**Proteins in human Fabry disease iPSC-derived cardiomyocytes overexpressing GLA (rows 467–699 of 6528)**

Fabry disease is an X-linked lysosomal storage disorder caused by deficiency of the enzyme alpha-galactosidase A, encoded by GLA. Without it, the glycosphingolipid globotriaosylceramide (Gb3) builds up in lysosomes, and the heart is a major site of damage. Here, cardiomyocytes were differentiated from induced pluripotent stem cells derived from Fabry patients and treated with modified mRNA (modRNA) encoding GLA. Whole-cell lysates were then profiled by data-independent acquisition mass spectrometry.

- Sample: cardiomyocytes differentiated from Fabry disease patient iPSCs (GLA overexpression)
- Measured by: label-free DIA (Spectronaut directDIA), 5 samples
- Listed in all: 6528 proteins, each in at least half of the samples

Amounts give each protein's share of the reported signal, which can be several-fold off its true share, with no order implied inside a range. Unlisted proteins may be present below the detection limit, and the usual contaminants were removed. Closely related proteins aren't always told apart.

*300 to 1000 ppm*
- ACADM Medium-chain specific acyl-CoA dehydrogenase, mitochondrial
- AK2 Adenylate kinase 2, mitochondrial
- AKR1B1 Aldo-keto reductase family 1 member B1
- ALYREF THO complex subunit 4
- ATIC Bifunctional purine biosynthesis protein ATIC
- ATP5MG ATP synthase F(0) complex subunit g, mitochondrial
- CAVIN1 Caveolae-associated protein 1
- CCT4 T-complex protein 1 subunit delta
- CD276 CD276 antigen
- CMPK1 UMP-CMP kinase
- COPA Coatomer subunit alpha
- COPB2 Isoform of P35606, Coatomer subunit beta'
- CSE1L Exportin-2
- DBNL Drebrin-like protein
- DDX5 Probable ATP-dependent RNA helicase DDX5
- EIF3B Eukaryotic translation initiation factor 3 subunit B
- ELAVL1 ELAV-like protein 1
- FH Fumarate hydratase, mitochondrial
- GARS1 Glycine--tRNA ligase
- GNB2 Guanine nucleotide-binding protein G(I)/G(S)/G(T) subunit beta-2
- GOT1 Aspartate aminotransferase, cytoplasmic
- HDGF Hepatoma-derived growth factor
- HNRNPL Heterogeneous nuclear ribonucleoprotein L
- HSPA4 Heat shock 70 kDa protein 4
- IPO5 Importin-5
- ITGAV Integrin alpha-V
- KARS1 Lysine--tRNA ligase
- LAMA1 Laminin subunit alpha-1
- LMNB1 Lamin-B1
- MAGED2 Melanoma-associated antigen D2
- MATR3 Isoform of P43243, Matrin-3
- NDUFA13 NADH dehydrogenase [ubiquinone] 1 alpha subcomplex subunit 13
- NDUFS3 NADH dehydrogenase [ubiquinone] iron-sulfur protein 3, mitochondrial
- PAFAH1B2 Platelet-activating factor acetylhydrolase IB subunit alpha2
- PHF5A PHD finger-like domain-containing protein 5A
- PLIN3 Perilipin-3
- PRKAR1A cAMP-dependent protein kinase type I-alpha regulatory subunit
- PRKDC DNA-dependent protein kinase catalytic subunit
- PSMC1 26S proteasome regulatory subunit 4
- PSMC3 26S proteasome regulatory subunit 6A
- REXO2 Isoform of Q9Y3B8, Oligoribonuclease, mitochondrial
- RPL10A Large ribosomal subunit protein uL1
- RPL18 Large ribosomal subunit protein eL18
- RPL24 Large ribosomal subunit protein eL24
- RPL4 Large ribosomal subunit protein uL4
- RPS24 Small ribosomal subunit protein eS24
- RTRAF RNA transcription, translation and transport factor protein
- S100A11 Protein S100-A11
- SCFD1 Isoform of Q8WVM8, Sec1 family domain-containing protein 1
- SDHB Succinate dehydrogenase [ubiquinone] iron-sulfur subunit, mitochondrial
- SERPINB9 Serpin B9
- SH3BGRL Adapter SH3BGRL
- SHMT2 Serine hydroxymethyltransferase, mitochondrial
- SLC25A24 Mitochondrial adenyl nucleotide antiporter SLC25A24
- SNX3 Sorting nexin-3
- STT3A Dolichyl-diphosphooligosaccharide--protein glycosyltransferase subunit STT3A
- TLN2 Talin-2
- UQCRFS1 Cytochrome b-c1 complex subunit Rieske, mitochondrial
- VAPB Vesicle-associated membrane protein-associated protein B/C
- ZYX Zyxin

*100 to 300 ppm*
- A0A096LPI6 readthrough, Utp12 domain-containing protein
- ABRACL Costars family protein ABRACL
- ACADVL Very long-chain specific acyl-CoA dehydrogenase, mitochondrial
- ACOT2 Isoform of P49753, Acyl-coenzyme A thioesterase 2, mitochondrial
- ACP1 Low molecular weight phosphotyrosine protein phosphatase
- ADPRHL1 Isoform of Q8NDY3,
- AK3 GTP:AMP phosphotransferase AK3, mitochondrial
- ALDH1L2 Mitochondrial 10-formyltetrahydrofolate dehydrogenase
- ANXA11 Annexin A11
- AP1B1 AP-1 complex subunit beta-1
- AP2A1 AP-2 complex subunit alpha-1
- ARF4 ADP-ribosylation factor 4
- ARL3 ADP-ribosylation factor-like protein 3
- ARPC4 Actin-related protein 2/3 complex subunit 4
- ARPC5 Actin-related protein 2/3 complex subunit 5
- ARPC5L Actin-related protein 2/3 complex subunit 5-like protein
- ASNS Asparagine synthetase [glutamine-hydrolyzing]
- ATP5ME ATP synthase F(0) complex subunit e, mitochondrial
- ATP5MK ATP synthase F(0) complex subunit k, mitochondrial
- BLMH Bleomycin hydrolase
- BZW2 eIF5-mimic protein 1
- CAPNS1 Calpain small subunit 1
- CAPZB F-actin-capping protein subunit beta
- CAV1 Caveolin-1
- CLTA Clathrin light chain A
- CLU Clusterin
- COL1A1 Collagen alpha-1(I) chain
- COL4A2 Collagen alpha-2(IV) chain
- COL5A1 Collagen alpha-1(V) chain
- COL6A2 Collagen alpha-2(VI) chain
- COL7A1 Collagen alpha-1(VII) chain
- COLGALT1 Procollagen galactosyltransferase 1
- COPB1 Coatomer subunit beta
- COX5B Cytochrome c oxidase subunit 5B, mitochondrial
- COX6C Cytochrome c oxidase subunit 6C
- CRABP2 Cellular retinoic acid-binding protein 2
- CTNNA1 Catenin alpha-1
- CTTN Src substrate cortactin
- CUTA Protein CutA
- CYB5B Cytochrome b5 type B
- CYCS Cytochrome c
- DARS1 Aspartate--tRNA ligase, cytoplasmic
- DCTN1 Dynactin subunit 1
- DNM1L Dynamin-1-like protein
- DNM2 Dynamin-2
- DSP Desmoplakin
- EFTUD2 116 kDa U5 small nuclear ribonucleoprotein component
- EHD1 EH domain-containing protein 1
- EIF1B Eukaryotic translation initiation factor 1b
- EIF2S1 Eukaryotic translation initiation factor 2 subunit 1
- EIF2S3 Eukaryotic translation initiation factor 2 subunit 3
- EIF3A Eukaryotic translation initiation factor 3 subunit A
- EIF3C Eukaryotic translation initiation factor 3 subunit C
- EIF3F Eukaryotic translation initiation factor 3 subunit F
- EIF3L Eukaryotic translation initiation factor 3 subunit L
- EPPK1 Epiplakin
- ETFA Electron transfer flavoprotein subunit alpha, mitochondrial
- EZR Ezrin
- FERMT2 Fermitin family homolog 2
- FHL2 Four and a half LIM domains protein 2
- FKBP1A Peptidyl-prolyl cis-trans isomerase FKBP1A
- FKBP2 Peptidyl-prolyl cis-trans isomerase FKBP2
- FUBP1 Far upstream element-binding protein 1
- G6PD Glucose-6-phosphate 1-dehydrogenase
- GFPT1 Glutamine--fructose-6-phosphate aminotransferase [isomerizing] 1
- GLO1 Lactoylglutathione lyase
- H1-5 Histone H1.5
- H3-7 Histone H3-7
- HARS1 Histidine--tRNA ligase, cytoplasmic
- HNRNPAB Heterogeneous nuclear ribonucleoprotein A/B
- HNRNPDL Heterogeneous nuclear ribonucleoprotein D-like
- HSPH1 Heat shock protein 105 kDa
- IARS2 Isoleucine--tRNA ligase, mitochondrial
- IFI16 Gamma-interferon-inducible protein 16
- IGF2BP1 Insulin-like growth factor 2 mRNA-binding protein 1
- ILF2 Interleukin enhancer-binding factor 2
- IMPDH2 Inosine-5'-monophosphate dehydrogenase 2
- ISOC1 Isochorismatase domain-containing protein 1
- LAMB1 Laminin subunit beta-1
- LAP3 Cytosol aminopeptidase
- LARS1 Leucine--tRNA ligase, cytoplasmic
- LGALS3 Galectin-3
- LMAN1 Protein ERGIC-53
- LMNB2 Lamin-B2
- MANF Mesencephalic astrocyte-derived neurotrophic factor
- MAP4 Microtubule-associated protein 4
- MARS1 Methionine--tRNA ligase, cytoplasmic
- NAGK N-acetyl-D-glucosamine kinase
- NCAM1 Neural cell adhesion molecule 1
- NDUFS2 NADH dehydrogenase [ubiquinone] iron-sulfur protein 2, mitochondrial
- NDUFV1 NADH dehydrogenase [ubiquinone] flavoprotein 1, mitochondrial
- NNMT Nicotinamide N-methyltransferase
- NONO Non-POU domain-containing octamer-binding protein
- NPPA Natriuretic peptides A
- NSFL1C NSFL1 cofactor p47
- NUCB1 Nucleobindin-1
- NUDT5 ADP-sugar pyrophosphatase
- NUP93 Nuclear pore complex protein Nup93
- NUP98 Nuclear pore complex protein Nup98-Nup96
- NUTF2 Nuclear transport factor 2
- OTUB1 Ubiquitin thioesterase OTUB1
- OXCT1 Succinyl-CoA:3-ketoacid coenzyme A transferase 1, mitochondrial
- P3H1 Prolyl 3-hydroxylase 1
- PAICS Bifunctional phosphoribosylaminoimidazole carboxylase/phosphoribosylaminoimidazole succinocarboxamide synthetase
- PARVA Alpha-parvin
- PDCD6IP Programmed cell death 6-interacting protein
- PFKM ATP-dependent 6-phosphofructokinase, muscle type
- PHLDB2 Pleckstrin homology-like domain family B member 2
- PPIF Peptidyl-prolyl cis-trans isomerase F, mitochondrial
- PPIG Peptidyl-prolyl cis-trans isomerase G
- PSMA1 Proteasome subunit alpha type-1
- PSMA4 Proteasome subunit alpha type-4
- PSMA5 Proteasome subunit alpha type-5
- PSMA7 Proteasome subunit alpha type-7
- PSMB1 Proteasome subunit beta type-1
- PSMC2 26S proteasome regulatory subunit 7
- PSMC4 26S proteasome regulatory subunit 6B
- PSMD11 26S proteasome non-ATPase regulatory subunit 11
- PSMD7 26S proteasome non-ATPase regulatory subunit 7
- PTGES3 Prostaglandin E synthase 3
- PTGIS Prostacyclin synthase
- PXDN Peroxidasin homolog
- QARS1 Glutamine--tRNA ligase
- RAB10 Ras-related protein Rab-10
- RAB5C Ras-related protein Rab-5C
- RAB7A Ras-related protein Rab-7a
- RANBP1 Ran-specific GTPase-activating protein
- RBBP7 Histone-binding protein RBBP7
- RBBP9 Serine hydrolase RBBP9
- RBMX RNA-binding motif protein, X chromosome
- RCN3 Reticulocalbin-3
- RPL10 Large ribosomal subunit protein uL16
- RPL38 Large ribosomal subunit protein eL38
- RPL6 Large ribosomal subunit protein eL6
- RPS14 Small ribosomal subunit protein uS11
- RPS21 Small ribosomal subunit protein eS21
- RPS23 Small ribosomal subunit protein uS12
- RPS27L Ribosomal protein eS27-like
- RPS3A Small ribosomal subunit protein eS1
- RUVBL2 RuvB-like 2
- SAR1B Small COPII coat GTPase SAR1B
- SDHA Succinate dehydrogenase [ubiquinone] flavoprotein subunit, mitochondrial
- SEC11A Signal peptidase complex catalytic subunit SEC11A
- SEC23A Protein transport protein Sec23A
- SEPTIN9 Septin-9
- SFXN1 Sideroflexin-1
- SKP1 S-phase kinase-associated protein 1
- SLC25A12 Electrogenic aspartate/glutamate antiporter SLC25A12, mitochondrial
- SLC2A3 Solute carrier family 2, facilitated glucose transporter member 3
- SNRPB/SNRPN Small nuclear ribonucleoprotein-associated proteins B and B'
- SNRPD3 Small nuclear ribonucleoprotein Sm D3
- SPCS2 Signal peptidase complex subunit 2
- SSB Lupus La protein
- ST13 Hsc70-interacting protein
- SURF4 Surfeit locus protein 4
- SYNCRIP Heterogeneous nuclear ribonucleoprotein Q
- TALDO1 Transaldolase
- TFRC Transferrin receptor protein 1
- TMOD1 Tropomodulin-1
- TMPO Lamina-associated polypeptide 2, isoforms beta/gamma
- TMSB10 Thymosin beta-10
- TNNI3 Troponin I, cardiac muscle
- TXNDC17 Thioredoxin domain-containing protein 17
- UBE2I SUMO-conjugating enzyme UBC9
- UBE2V2 Ubiquitin-conjugating enzyme E2 variant 2
- UNC45B Protein unc-45 homolog B
- UQCR10 Cytochrome b-c1 complex subunit 9
- USP14 Ubiquitin carboxyl-terminal hydrolase 14
- VAPA Vesicle-associated membrane protein-associated protein A
- VARS1 Valine--tRNA ligase
- VPS35 Vacuolar protein sorting-associated protein 35
- WARS1 Tryptophan--tRNA ligase, cytoplasmic
- YBX3 Y-box-binding protein 3